CACNG4, Voltage-dependent calcium channel gamma-4 subunit in Homo sapiens [Q9UBN1]

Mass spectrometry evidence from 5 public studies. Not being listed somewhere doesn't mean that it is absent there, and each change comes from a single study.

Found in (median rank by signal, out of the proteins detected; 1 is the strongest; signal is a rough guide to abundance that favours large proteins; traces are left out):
  iPSC-derived neurons; rank 4300 of 8200 (2 studies, 3800 to 4900)

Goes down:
  day 3 of neuronal differentiation vs undifferentiated iPSCs, in human KOLF2.1J iPSCs differentiated into neurons in culture: 1.7× (n=5)
  day 7 of neuronal differentiation vs undifferentiated iPSCs, in human KOLF2.1J iPSCs differentiated into neurons in culture: 2× (n=5)
  day 10 of neuronal differentiation vs undifferentiated iPSCs, in human KOLF2.1J iPSCs differentiated into neurons in culture: 2.1× (n=5)
  day 14 of neuronal differentiation vs undifferentiated iPSCs, in human KOLF2.1J iPSCs differentiated into neurons in culture: 2.1× (n=5); this study has 2 more such comparisons

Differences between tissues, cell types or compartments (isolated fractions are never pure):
  density fraction 7 (mitochondria-enriched EVs) vs fraction 4 (endo-lysosomal-enriched EVs), in extracellular vesicles isolated by density gradient from postmortem brain tissue of individuals with Alzheimer's disease: 1.7× higher (n=8)

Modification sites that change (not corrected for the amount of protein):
  S253 phosphorylation (Q9UBN1): IGF-1 (10 nM, 15 min) vs unstimulated, in human SH-SY5Y neuroblastoma cells, serum-starved for 4 h: 1.7× higher (n=6)
  S253 phosphorylation (Q9UBN1): 1Ins analog (10 nM, 15 min) vs unstimulated, in human SH-SY5Y neuroblastoma cells, serum-starved for 4 h: 1.8× higher (n=6)
  S293 phosphorylation (Q9UBN1): vvDD-IL2 vaccinia virus infection vs mock, in human PANC-1 pancreatic carcinoma cells: 1.4× higher (n=4)